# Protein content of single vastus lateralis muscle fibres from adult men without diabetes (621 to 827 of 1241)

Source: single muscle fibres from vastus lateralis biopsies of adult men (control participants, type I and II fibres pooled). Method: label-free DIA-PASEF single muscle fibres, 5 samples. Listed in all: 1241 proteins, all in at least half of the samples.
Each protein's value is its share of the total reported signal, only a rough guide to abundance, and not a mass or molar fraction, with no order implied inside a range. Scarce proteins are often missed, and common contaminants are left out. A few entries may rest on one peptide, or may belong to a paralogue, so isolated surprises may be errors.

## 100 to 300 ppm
Symbol	Accession	Description
ACAA2	P42765	3-ketoacyl-CoA thiolase, mitochondrial
ACTR1A	P61163	Alpha-centractin
ACTR3	P61158	Actin-related protein 3
ACYP2	P14621	Acylphosphatase-2
AHCYL2	Q96HN2	Adenosylhomocysteinase 3
AKR1B1	P15121	Aldo-keto reductase family 1 member B1
ALDH1L1	O75891	Cytosolic 10-formyltetrahydrofolate dehydrogenase
ALDH5A1	P51649	Succinate-semialdehyde dehydrogenase, mitochondrial
ALDH7A1	P49419	Alpha-aminoadipic semialdehyde dehydrogenase
ANXA3	P12429	Annexin A3
ANXA4	P09525	Annexin A4
APOA2	P02652	Apolipoprotein A-II
ARF1	P84077	ADP-ribosylation factor 1
ARF6	P62330	ADP-ribosylation factor 6
ARHGDIB	P52566	Rho GDP-dissociation inhibitor 2
ATAD1	Q8NBU5	Outer mitochondrial transmembrane helix translocase
ATAD3A	Q9NVI7	ATPase family AAA domain-containing protein 3A
BANF1	O75531	Barrier-to-autointegration factor
BZW2	Q9Y6E2	eIF5-mimic protein 1
CA1	P00915	Carbonic anhydrase 1
CACNA1S	Q13698	Voltage-dependent L-type calcium channel subunit alpha-1S
CAND2	O75155	Cullin-associated NEDD8-dissociated protein 2
CAP1	Q01518	Adenylyl cyclase-associated protein 1
CAV1	Q03135	Caveolin-1
CCT5	P48643	T-complex protein 1 subunit epsilon
CHP1	Q99653	Calcineurin B homologous protein 1
CLTB	P09497	Clathrin light chain B
CLTC	Q00610	Clathrin heavy chain 1
CLU	P10909	Clusterin
CMC1	Q7Z7K0	COX assembly mitochondrial protein homolog
CMYA5	Q8N3K9	Cardiomyopathy-associated protein 5
COA3	Q9Y2R0	Cytochrome c oxidase assembly factor 3 homolog, mitochondrial
COPS8	Q99627	COP9 signalosome complex subunit 8
COQ5	Q5HYK3	2-methoxy-6-polyprenyl-1,4-benzoquinol methylase, mitochondrial
COX6B1	P14854	Cytochrome c oxidase subunit 6B1
CSDE1	O75534	Cold shock domain-containing protein E1
CTSG	P08311	Cathepsin G
CUL1	Q13616	Cullin-1
CUL5	Q93034	Cullin-5
DAG1	Q14118	Dystroglycan 1
DARS1	P14868	Aspartate--tRNA ligase, cytoplasmic
DBI	P07108	Acyl-CoA-binding protein
DBT	P11182	Lipoamide acyltransferase component of branched-chain alpha-keto acid dehydrogenase complex, mitochondrial
DCN	P07585	Decorin
DCXR	Q7Z4W1	L-xylulose reductase
DDX3Y	O15523	ATP-dependent RNA helicase DDX3Y
DHRS7B	Q6IAN0	Dehydrogenase/reductase SDR family member 7B
DMAC2L	Q99766	ATP synthase subunit s, mitochondrial
DNAJB4	Q9UDY4	DnaJ homolog subfamily B member 4
DNM1L	O00429	Dynamin-1-like protein
DPT	Q07507	Dermatopontin
DSP	P15924	Desmoplakin
DYNLL2	Q96FJ2	Dynein light chain 2, cytoplasmic
EARS2	Q5JPH6	Nondiscriminating glutamyl-tRNA synthetase EARS2, mitochondrial
ECHS1	P30084	Enoyl-CoA hydratase, mitochondrial
ECI2	O75521	Enoyl-CoA delta isomerase 2
ECM1	Q16610	Extracellular matrix protein 1
ECPAS	Q5VYK3	Proteasome adapter and scaffold protein ECM29
EEF1A1	P68104	Elongation factor 1-alpha 1
EEF1B2	P24534	Elongation factor 1-beta
EIF3J	O75822	Eukaryotic translation initiation factor 3 subunit J
EIF4A1	P60842	Eukaryotic initiation factor 4A-I
EIF4G1	Q04637	Eukaryotic translation initiation factor 4 gamma 1
EPDR1	Q9UM22	Mammalian ependymin-related protein 1
ERP44	Q9BS26	Endoplasmic reticulum resident protein 44
ETFB	P38117	Electron transfer flavoprotein subunit beta
FECH	P22830	Ferrochelatase, mitochondrial
FKBP3	Q00688	Peptidyl-prolyl cis-trans isomerase FKBP3
FYCO1	Q9BQS8	FYVE and coiled-coil domain-containing protein 1
GANAB	Q14697	Neutral alpha-glucosidase AB
GATAD2B	Q8WXI9	Transcriptional repressor p66-beta
GLO1	Q04760	Lactoylglutathione lyase
GPX1	P07203	Glutathione peroxidase 1
GPX4	P36969	Phospholipid hydroperoxide glutathione peroxidase GPX4
GSS	P48637	Glutathione synthetase
GSTM2	P28161	Glutathione S-transferase Mu 2
GSTP1	P09211	Glutathione S-transferase P
H6PD	O95479	GDH/6PGL endoplasmic bifunctional protein
HECTD3	Q5T447	E3 ubiquitin-protein ligase HECTD3
HEXB	P07686	Beta-hexosaminidase subunit beta
HINT3	Q9NQE9	Adenosine 5'-monophosphoramidase HINT3
HLA-DRB1	P01911	HLA class II histocompatibility antigen, DRB1 beta chain
HNRNPA1	P09651	Heterogeneous nuclear ribonucleoprotein A1
HNRNPC	P07910	Heterogeneous nuclear ribonucleoproteins C1/C2
HNRNPH1	P31943	Heterogeneous nuclear ribonucleoprotein H
HOMER1	Q86YM7	Homer protein homolog 1
ILVBL	A1L0T0	2-hydroxyacyl-CoA lyase 2
IMPDH2	P12268	Inosine-5'-monophosphate dehydrogenase 2
JPH2	Q9BR39	Junctophilin-2
KARS1	Q15046	Lysine--tRNA ligase
KIF1C	O43896	Kinesin-like protein KIF1C
KPNB1	Q14974	Importin subunit beta-1
LAMB1	P07942	Laminin subunit beta-1
LAMP1	P11279	Lysosome-associated membrane glycoprotein 1
LAP3	P28838	Cytosol aminopeptidase
LARP4	Q71RC2	La-related protein 4
LDHB	P07195	L-lactate dehydrogenase B chain
LETM1	O95202	Mitochondrial proton/calcium exchanger protein
LIMCH1	Q9UPQ0	LIM and calponin homology domains-containing protein 1
LRRC20	Q8TCA0	Leucine-rich repeat-containing protein 20
LRRC39	Q96DD0	Leucine-rich repeat-containing protein 39
LRRC47	Q8N1G4	Leucine-rich repeat-containing protein 47
LUM	P51884	Lumican
MACROH2A1	O75367	Core histone macro-H2A.1
MICOS13	Q5XKP0	MICOS complex subunit MIC13
MRPL17	Q9NRX2	Large ribosomal subunit protein bL17m
MRPS34	P82930	Small ribosomal subunit protein mS34
MTCH2	Q9Y6C9	Mitochondrial carrier homolog 2
MYBPH	Q13203	Myosin-binding protein H
MYO9B	Q13459	Unconventional myosin-IXb
NACA	E9PAV3	Nascent polypeptide-associated complex subunit alpha, muscle-specific form
NDUFA12	Q9UI09	NADH dehydrogenase [ubiquinone] 1 alpha subcomplex subunit 12
NME2	P22392	Nucleoside diphosphate kinase B
NOL3	O60936	Nucleolar protein 3
OLA1	Q9NTK5	Obg-like ATPase 1
OPA1	O60313	Dynamin-like GTPase OPA1, mitochondrial
PABPC4	Q13310	Polyadenylate-binding protein 4
PDIA3	P30101	Protein disulfide-isomerase A3
PDIA6	Q15084	Protein disulfide-isomerase A6
PEPD	P12955	Xaa-Pro dipeptidase
PGAM1	P18669	Phosphoglycerate mutase 1
PGM5	Q15124	Phosphoglucomutase-like protein 5
PITHD1	Q9GZP4	PITH domain-containing protein 1
PLS3	P13797	Plastin-3
PPP1CB	P62140	Serine/threonine-protein phosphatase PP1-beta catalytic subunit
PPP2CB	P62714	Serine/threonine-protein phosphatase 2A catalytic subunit beta isoform
PPP2R1A	P30153	Serine/threonine-protein phosphatase 2A 65 kDa regulatory subunit A alpha isoform
PPP3R1	P63098	Calcineurin subunit B type 1
PRDX5	P30044	Peroxiredoxin-5, mitochondrial
PREB	Q9HCU5	Guanine nucleotide-exchange factor SEC12
PRELP	P51888	Prolargin
PSAP	P07602	Prosaposin
PSMA2	P25787	Proteasome subunit alpha type-2
PSMB2	P49721	Proteasome subunit beta type-2
PSMC2	P35998	26S proteasome regulatory subunit 7
PSMC3	P17980	26S proteasome regulatory subunit 6A
PSMC4	P43686	26S proteasome regulatory subunit 6B
PSMD1	Q99460	26S proteasome non-ATPase regulatory subunit 1
PSMD13	Q9UNM6	26S proteasome non-ATPase regulatory subunit 13
PSMD2	Q13200	26S proteasome non-ATPase regulatory subunit 2
PSMD8	P48556	26S proteasome non-ATPase regulatory subunit 8
RAB10	P61026	Ras-related protein Rab-10
RAD23B	P54727	UV excision repair protein RAD23 homolog B
RNF123	Q5XPI4	E3 ubiquitin-protein ligase RNF123
RPL13	P26373	Large ribosomal subunit protein eL13
RPL15	P61313	Large ribosomal subunit protein eL15
RPL22	P35268	Large ribosomal subunit protein eL22
RPL24	P83731	Large ribosomal subunit protein eL24
RPL4	P36578	Large ribosomal subunit protein uL4
RPL6	Q02878	Large ribosomal subunit protein eL6
RPLP0	P05388	Large ribosomal subunit protein uL10
RPN1	P04843	Dolichyl-diphosphooligosaccharide--protein glycosyltransferase subunit 1
RPS11	P62280	Small ribosomal subunit protein uS17
RPS12	P25398	Small ribosomal subunit protein eS12
RPS16	P62249	Small ribosomal subunit protein uS9
RPS21	P63220	Small ribosomal subunit protein eS21
RPS25	P62851	Small ribosomal subunit protein eS25
RPS3	P23396	Small ribosomal subunit protein uS3
RPS3A	P61247	Small ribosomal subunit protein eS1
RPS4X	P62701	Small ribosomal subunit protein eS4, X isoform
RPS8	P62241	Small ribosomal subunit protein eS8
RPSA	P08865	Small ribosomal subunit protein uS2
RTN4IP1	Q8WWV3	NAD(P)H oxidoreductase RTN4IP1, mitochondrial
RUSF1	Q96GQ5	RUS family member 1
S100A11	P31949	Protein S100-A11
SCARB2	Q14108	Lysosome membrane protein 2
SEC31A	O94979	Protein transport protein Sec31A
SELENBP1	Q13228	Methanethiol oxidase
SERPINB6	P35237	Serpin B6
SET	Q01105	Protein SET
SGCD	Q92629	Delta-sarcoglycan
SLC25A5	P05141	ADP/ATP translocase 2
SLC25A6	P12236	ADP/ATP translocase 3
SLC27A1	Q6PCB7	Long-chain fatty acid transport protein 1
SNRPB	P14678	Small nuclear ribonucleoprotein-associated proteins B and B'
SNRPD3	P62318	Small nuclear ribonucleoprotein Sm D3
SNRPE	P62304	Small nuclear ribonucleoprotein E
SPATA20	Q8TB22	Spermatogenesis-associated protein 20
SPEG	Q15772	Striated muscle preferentially expressed protein kinase
SPTAN1	Q13813	Spectrin alpha chain, non-erythrocytic 1
ST13	P50502	Hsc70-interacting protein
STIP1	P31948	Stress-induced-phosphoprotein 1
STOM	P27105	Stomatin
STUB1	Q9UNE7	E3 ubiquitin-protein ligase CHIP
SUCLG1	P53597	Succinate--CoA ligase [ADP/GDP-forming] subunit alpha, mitochondrial
SYNJ2BP	P57105	Synaptojanin-2-binding protein
TACO1	Q9BSH4	Translational activator of cytochrome c oxidase 1
TAGLN2	P37802	Transgelin-2
TBC1D17	Q9HA65	TBC1 domain family member 17
TECR	Q9NZ01	Very-long-chain enoyl-CoA reductase
TFB2M	Q9H5Q4	Dimethyladenosine transferase 2, mitochondrial
THEM6	Q8WUY1	Protein THEM6
TIMM44	O43615	Mitochondrial import inner membrane translocase subunit TIM44
TMEM205	Q6UW68	Transmembrane protein 205
TMEM43	Q9BTV4	Transmembrane protein 43
TOLLIP	Q9H0E2	Toll-interacting protein
TPSB2	P20231	Tryptase beta-2
TRDN	Q13061	Triadin
TUBA8	Q9NY65	Tubulin alpha-8 chain
TXLNB	Q8N3L3	Beta-taxilin
TYMP	P19971	Thymidine phosphorylase
UGDH	O60701	UDP-glucose 6-dehydrogenase
VTN	P04004	Vitronectin
VWA8	A3KMH1	von Willebrand factor A domain-containing protein 8
WDR1	O75083	WD repeat-containing protein 1
YBX3	P16989	Y-box-binding protein 3
YWHAH	Q04917	14-3-3 protein eta